# Short-chain specific acyl-CoA dehydrogenase, mitochondrial (5564158), Aedes aegypti [A0A1S4F6S3]

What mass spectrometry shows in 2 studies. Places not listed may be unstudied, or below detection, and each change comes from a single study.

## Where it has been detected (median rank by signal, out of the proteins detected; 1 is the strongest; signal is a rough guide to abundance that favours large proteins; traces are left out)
testis (Aedes aegypti with Wolbachia pipientis); #490 of 2400 (1 study)
embryo (Aedes aegypti with Wolbachia pipientis); #480 of 1000 (1 study)
larva; #470 of 860 (1 study)